**Hsd17b13 17-beta-hydroxysteroid dehydrogenase 13 in Mus musculus**

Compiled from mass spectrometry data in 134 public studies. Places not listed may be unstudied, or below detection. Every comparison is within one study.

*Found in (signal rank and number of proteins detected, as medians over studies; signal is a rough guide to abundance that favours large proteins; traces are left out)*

• pancreas — no. 93 of 2700 (5 studies, 70 to 1500)
• liver — no. 440 of 4500 (93 studies, middle half 290 to 620)
• hepatocytes — no. 610 of 3900 (5 studies, 250 to 1800)
• primary hepatocytes — no. 850 of 4900 (2 studies, 390 to 1300)
• large intestine — no. 1100 of 7300 (1 study)
• colon — no. 1200 of 8800 (3 studies, 720 to 1200)
• pancreatic islets — no. 1200 of 5900 (5 studies, 990 to 4200)
• liver-recruited macrophages — no. 1100 of 4600 (1 study)
• spleen — no. 1600 of 8100 (5 studies, 1000 to 3400)
• intestinal organoids — no. 1200 of 4600 (3 studies, 630 to 1300)
• reprogrammed hepatocytes — no. 1300 of 3800 (1 study)
• quadriceps muscle — no. 1500 of 4000 (1 study)
• small intestine — no. 1700 of 5200 (1 study)
• fetal liver HSPCs — no. 1600 of 3300 (1 study)
• intestine — no. 2200 of 6000 (4 studies, 1300 to 4200)
• jejunum — no. 2300 of 5400 (3 studies, 890 to 4500)
• intestinal epithelial cells — no. 3300 of 7300 (1 study)
• colon epithelial cells — no. 3100 of 4700 (1 study)
• liver sinusoidal endothelial cells — no. 3900 of 6500 (1 study)
• stomach — no. 4600 of 8000 (2 studies, 4500 to 4700)

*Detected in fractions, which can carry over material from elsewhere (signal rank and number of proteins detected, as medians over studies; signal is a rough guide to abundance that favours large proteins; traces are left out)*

• liver, membranes — no. 220 of 3500 (1 study)
• pancreas, extracellular matrix-enriched fraction — no. 140 of 1200 (1 study)
• intestinal organoids, mitochondria — no. 210 of 2700 (1 study)
• liver, nuclear extract — no. 400 of 6500 (1 study)
• liver, cytoplasm — no. 460 of 6600 (1 study)
• spleen, integral membranes — no. 280 of 2200 (1 study)
• liver, mitochondria — no. 400 of 1600 (5 studies, 210 to 520)
• primary hepatocytes, insoluble fraction — no. 470 of 2200 (1 study)
• liver, post-nuclear supernatant — no. 1100 of 3800 (1 study)

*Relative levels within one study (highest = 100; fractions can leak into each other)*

• liver 100, kidney 12, brain 7
• liver 100, kidney 21, brain 15
• liver 100, large intestine 19, small intestine 11, stomach 3

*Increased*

• cecum of adult female C57BL/6J mice; germ-free vs conventional microbiota: 2.3× (n=7)
• mini-gut organoids grown from mouse Lgr5+ intestinal stem cells in Matrigel; differentiated enterocyte-like state (Wnt inhibition with IWP-2) vs crypt-like state (Wnt stimulation with CHIR99021): 3.9× (n=3)
• mini-gut organoids grown in Matrigel from mouse Lgr5+ intestinal stem cells; differentiated (Wnt inhibition, IWP-2) vs crypt-like (Wnt stimulation, CHIR99021): 4× (n=3)
• mitochondria isolated from liver of adult C3H/HeJ mice; DEN-induced tumor vs saline-treated liver: 3× (n=8)
• mitochondria isolated from liver of adult C3H/HeJ mice; DEN-induced tumor vs nontumor tissue of DEN-treated mice: 3.1× (n=9)
• liver of C57BL/6N-background mice; Apc/Smad4 intestinal cancer cachexia vs wild-type littermates, females: 1.3× (n=2)
• liver of mice; CDAHFD vs regular chow: 1.9× (n=6)
• liver of male C57BL/6 mice; CCl4 vs olive oil control: 1.3× (n=3)
• livers of adult female mice after 24 h fasting; hepatocyte Tsc1 knockout with RagA GTP vs wild type: 1.5× (n=4)
• liver of female Lal-/- (lysosomal acid lipase-deficient) mice; lanifibranor (30 mg/kg, 21 days) vs vehicle: 1.9× (n=4)
• peptidisc membrane protein library from liver of mice; high-fat diet with ethanol in drinking water vs untreated: 4.2× (n=3)
• liver of Ldlr-deficient mice; high-fat diet vs regular chow diet, 6 months: 1.8× (n=6)
• distant normal liver tissue of mice with hepatocellular carcinoma; HCC recurrence vs no recurrence: 1.6× (n=7)

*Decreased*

• liver of mice; HPRT1 DsiRNA lipid nanoparticles vs no lipid nanoparticles, wild type: 2.3× (n=3)
• liver of C57BL/6J mice; 4 weeks vs 1 week of age: 2.4× (n=10)
• islets of Langerhans from young adult mice; beta-cell Atg7 knockout vs littermate control: 2.2× (n=3)

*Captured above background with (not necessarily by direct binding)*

• pull-downs with avidin beads from mouse liver lysate; RACK2 pull-down vs beads without RACK2: 4.1× (n=2)

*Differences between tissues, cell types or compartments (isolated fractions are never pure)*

• Mus musculus; kidney vs brain: 1.9× higher (n=2)
• Mus musculus; kidney vs brain: 1.4× higher (n=2)
• Mus musculus nuclear extract; kidney vs liver, ZT4: quantified only in Liver ZT4 (n=3)
• Mus musculus nuclear extract; kidney vs liver, ZT7: 50× lower (n=3)
• hepatocytes sorted by CD73 and E-cadherin from mouse liver; lobule layer 8 vs lobule layer 1: 15× higher (n=5)
• Mus musculus; liver vs brain: 15× higher (n=2)
• Mus musculus; liver vs brain: 6.8× higher (n=2)
• Mus musculus membranes; lung vs liver: 2× lower (n=3)
• Mus musculus nuclear extract; lung vs liver, ZT7: quantified only in Liver ZT7 (n=3)

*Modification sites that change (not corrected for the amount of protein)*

• S33 phosphorylation (Q8VCR2): liver of mice; long-acting glucagon analogue vs vehicle, chow diet: 5.9× higher (n=4)